== Stip1 (Stress-induced-phosphoprotein 1) in Rattus norvegicus ==

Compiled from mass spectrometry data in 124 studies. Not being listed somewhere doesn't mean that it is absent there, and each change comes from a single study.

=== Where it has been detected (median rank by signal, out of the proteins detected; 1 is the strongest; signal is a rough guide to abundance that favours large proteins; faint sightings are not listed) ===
• spermatocytes  #39 of 4300 (1 study)
• heart primordium  #56 of 7200 (1 study)
• INS-1 832/13 cells  #40 of 3200 (1 study)
• INS-1 cells  #50 of 5000 (1 study)
• spermatids  #46 of 4200 (1 study)
• oligodendrocyte precursor cells  #43 of 3400 (1 study)
• INS-1E cells  #60 of 6300 (2 studies, 39 to 81)
• neurointermediate lobe of pituitary  #66 of 7400 (2 studies, 63 to 70)
• primitive heart tube  #69 of 7100 (1 study)
• RCS cells  #72 of 3400 (1 study)
• PC12 cells  #78 of 3600 (3 studies, 72 to 180)
• lateral septum  #81 of 3800 (1 study)
• R28 cells  #88 of 4200 (1 study)
• thymus  #95 of 3800 (1 study)
• ependymal cells  #56 of 1100 (1 study)
• Sertoli cells  #150 of 4400 (1 study)
• frontal cortex  #180 of 5800 (2 studies, 110 to 250)
• medial prefrontal cortex  #160 of 4500 (1 study)
• cerebellar white matter  #170 of 4900 (1 study)
• cortical neurons  #140 of 3300 (2 studies, 82 to 210)
• trigeminal ganglion  #190 of 4800 (1 study)
• visual cortex  #130 of 1900 (1 study)
• medial amygdala  #200 of 4500 (1 study)
• cardiomyocyte-neuron co-culture  #150 of 2500 (1 study)
• testis  #170 of 3000 (4 studies, 110 to 220)
• hippocampus  #200 of 4000 (11 studies, middle half 140 to 220)
• cultured neuronal cells  #260 of 6300 (1 study)
• cardiomyocytes  #200 of 3500 (4 studies, 110 to 280)
• cerebellum molecular layer  #250 of 5100 (1 study)
• right atrium  #310 of 5700 (1 study)
• neocortex  #240 of 3300 (1 study)
• left atrium  #320 of 5600 (1 study)
• spleen  #230 of 2600 (1 study)
• retina  #110 of 520 (2 studies, 75 to 140)
• brain  #290 of 3200 (9 studies, middle half 220 to 320)
• astrocytes  #240 of 2200 (2 studies, 59 to 430)
• cardiac fibroblasts  #280 of 2800 (1 study)
• spinal cord  #410 of 5500 (4 studies, 380 to 610)
• C6 cells  #180 of 1100 (2 studies, 170 to 200)
• left ventricle  #440 of 5400 (1 study)
• prostate  #380 of 3900 (1 study)
• heart ventricle  #290 of 2100 (1 study)
• ovary  #310 of 2400 (1 study)
• skin  #180 of 780 (1 study)
• nucleus accumbens  #500 of 5900 (2 studies, 190 to 810)
• lung  #470 of 5100 (3 studies, 380 to 530)
• heart left ventricle  #410 of 3300 (5 studies, 220 to 640)
• NR8383 cells  #440 of 3700 (2 studies, 350 to 520)
• muscle  #280 of 1400 (1 study)
• right ventricle  #450 of 3200 (2 studies, 430 to 470)
• colon  #350 of 1800 (1 study)
• atrial cardiomyocytes  #550 of 4400 (1 study)
• cochlea  #380 of 2000 (1 study)
• NR8383 macrophages  #320 of 1300 (1 study)
• spinal dorsal horn  #360 of 1700 (1 study)
• liver  #510 of 3000 (14 studies, middle half 400 to 630)
• skeletal muscle  #480 of 2600 (2 studies, 350 to 610)
• heart  #440 of 2100 (14 studies, middle half 310 to 650)
• kidney  #610 of 4000 (6 studies, 380 to 810)
• cerebral cortex  #620 of 3900 (1 study)
• bronchoalveolar lavage fluid  #220 of 470 (1 study)
• submandibular gland  #770 of 4700 (1 study)
• glomerulus  #900 of 6200 (1 study)
• kidney tubules  #900 of 5900 (1 study)
• bone marrow mesenchymal stromal cells  #1100 of 7300 (1 study)
• plantaris muscle  #460 of 1100 (1 study)
• cerebrospinal fluid  #470 of 990 (1 study)
• liver microtissues  #530 of 880 (1 study)
• primary hepatocytes  #830 of 2200 (1 study)
• blood  #780 of 1400 (1 study)
• urine  #970 of 1900 (1 study)

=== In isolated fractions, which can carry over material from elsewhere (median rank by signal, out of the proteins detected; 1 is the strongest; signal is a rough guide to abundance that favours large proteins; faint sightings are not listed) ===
• INS-1E cells, cytoplasm  #54 of 6800 (1 study)
• hippocampus, synaptoneurosomes  #130 of 3800 (1 study)
• frontal cortex, synaptosomes  #180 of 6700 (1 study)
• prefrontal cortex, cytosol  #84 of 1200 (2 studies, 83 to 84)
• prefrontal cortex, synaptosol  #79 of 850 (1 study)
• cultured neurons, membranes  #130 of 2300 (1 study)
• PC12 cells, culture medium  #130 of 1600 (2 studies, 96 to 160)
• cultured neuronal cells, culture medium  #220 of 2900 (1 study)
• NR8383 cells, culture medium  #120 of 450 (1 study)
• hippocampus, synaptosomes  #280 of 2100 (1 study)
• NR8383 macrophages, culture medium  #150 of 540 (1 study)
• prefrontal cortex, non-synaptic mitochondria  #200 of 960 (1 study)
• prefrontal cortex, synaptosomes  #310 of 1800 (1 study)
• right ventricle, mitochondria  #420 of 2500 (1 study)
• striatum, membranes  #430 of 2400 (1 study)
• outer renal cortex, depleted of abundant proteins  #340 of 1500 (1 study)
• INS-1E cells, membranes  #900 of 9300 (1 study)
• juxtamedullary renal cortex, depleted of abundant proteins  #390 of 1500 (1 study)
• L6 myoblasts, membranes  #920 of 6200 (1 study)
• INS-1E cells, nucleus  #1800 of 9300 (1 study)

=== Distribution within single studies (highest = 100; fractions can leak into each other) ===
• testis 100, brain 71, spleen 70, liver 53, down to lung 34
• testis 100, kidney 37, lung 37, skeletal muscle 33
• testis 100, brain 67, liver 45, kidney 37
• fractions of INS-1E cells: cytoplasm 100, whole 36, membranes 4, nucleus 2

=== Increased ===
• 15 days vs day of myocardial infarction, untreated — heart tissue of rats — 1.9-fold (n=3)
• 3 days of differentiation vs undifferentiated myoblasts — membrane-enriched fraction of rat L6 myoblast cell line differentiated into myotubes — 1.4-fold (n=3)
• 7-day myotubes vs undifferentiated myoblasts — membrane-enriched fraction of rat L6 myoblast cell line differentiated into myotubes — 1.4-fold (n=3)

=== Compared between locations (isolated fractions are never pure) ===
• synaptic vesicle fraction vs synaptosome fraction — Rattus norvegicus brain — 36-fold lower (n=3)
• brain vs liver — Rattus norvegicus — 1.6-fold higher (n=3)
• C6 glioma cells vs astrocytes — Rattus norvegicus — 2.3-fold higher (n=11)
• cytoplasm vs total lysate — Rattus norvegicus INS-1E cells — 1.9-fold higher (n=3)
• membrane fraction vs total lysate — Rattus norvegicus INS-1E cells — 11-fold lower (n=3)
• nucleus vs total lysate — Rattus norvegicus INS-1E cells — 19-fold lower (n=3)
• testis vs liver, both fresh frozen — Rattus norvegicus — 2.6-fold higher (n=4)
• testis vs kidney — Rattus norvegicus — 2.8-fold higher (n=4)
• testis vs liver — Rattus norvegicus — 1.9-fold higher (n=3)

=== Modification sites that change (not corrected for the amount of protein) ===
• S519 phosphorylation (O35814): cyclosporine A (3 days) vs saline vehicle — kidney of Wistar rats — 3.1-fold lower (n=4)